**Uncharacterized oxidoreductase YbbO (ybbO) in Escherichia coli**

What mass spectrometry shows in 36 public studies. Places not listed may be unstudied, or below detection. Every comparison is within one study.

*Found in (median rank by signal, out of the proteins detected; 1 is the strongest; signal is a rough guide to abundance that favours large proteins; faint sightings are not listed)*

- biofilm	rank 1100 of 2400 (1 study)
- cultured cells (Escherichia coli with Escherichia virus T7)	rank 1100 of 2700 (1 study)
- cultured cells (Escherichia coli with Piromyces finnis)	rank 1000 of 1600 (1 study)
- cultured cells	rank 1200 of 2000 (29 studies, middle half 960 to 1300)
- cultured cells (Escherichia coli with Escherichia phage hildybeyeler)	rank 1600 of 2400 (1 study)

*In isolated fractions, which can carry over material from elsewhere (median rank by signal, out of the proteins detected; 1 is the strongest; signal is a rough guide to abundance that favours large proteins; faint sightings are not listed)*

- cultured cells, membrane vesicles, gradient fraction 4	rank 260 of 2000 (1 study)
- cultured cells, membrane vesicles, gradient fraction 5	rank 290 of 2000 (1 study)
- cultured cells, membrane vesicles, gradient fraction 3	rank 280 of 1600 (1 study)
- cultured cells, membrane vesicles, gradient fraction 6	rank 400 of 2000 (1 study)
- cultured cells, membranes	rank 450 of 2000 (1 study)
- cultured cells, membrane vesicles, gradient fraction 7	rank 540 of 2000 (1 study)

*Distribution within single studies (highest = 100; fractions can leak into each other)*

- fractions of cultured cells: membrane vesicles, gradient fraction 4 100, membrane vesicles, gradient fraction 3 83, membrane vesicles, gradient fraction 5 82, membrane vesicles, gradient fraction 6 56, down to membrane vesicles 25
- fractions of cultured cells: Tris/Triton X-100-soluble fraction 100, Tris/SDS-soluble fraction 31

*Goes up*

- Escherichia coli W3110 Δrha cells carrying a rhamnose-inducible expression vector, grown in LB; periplasmic hGH production (DsbA signal peptide) vs empty vector: 2× (n=3)
- Escherichia coli W3110 Δrha cells carrying a rhamnose-inducible expression vector, grown in LB; periplasmic hGH production (Hbp signal peptide) vs empty vector: 1.9× (n=3)
- Escherichia coli W3110 Δrha cells carrying a rhamnose-inducible expression vector, grown in LB; periplasmic hGH production (OmpA signal peptide) vs empty vector: 1.5× (n=3)
- Escherichia coli K-12 MG1655 cells grown in MOPS glucose minimal medium; aerobic vs anaerobic growth, wild type: 1.6× (n=3)
- Escherichia coli K-12 cells growing in LB; 90 min outgrowth vs stationary phase (0 min): 2.6× (n=2)
- Escherichia coli K-12 MG1655 cells grown in Gutnick minimal medium and nitrogen-starved for 24 h; sdsR deletion vs wild type: 1.4× (n=3)

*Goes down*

- Escherichia coli BW25113 cells grown anaerobically in LB with nitrate; 2,2'-dipyridyl (iron chelation) vs no chelator, in tusA deletion: quantified only in ΔtusA (n=3)

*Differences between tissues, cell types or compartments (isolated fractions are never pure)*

- Escherichia coli K-12 MG1655 cells grown in LB to early stationary phase; Tris/Triton X-100-soluble fraction vs Tris-soluble fraction: quantified only in Triton-soluble (n=3)
- Escherichia coli K-12 MG1655 cells grown in LB to early stationary phase; Tris/SDS-soluble fraction vs Tris-soluble fraction: quantified only in SDS-soluble (n=3)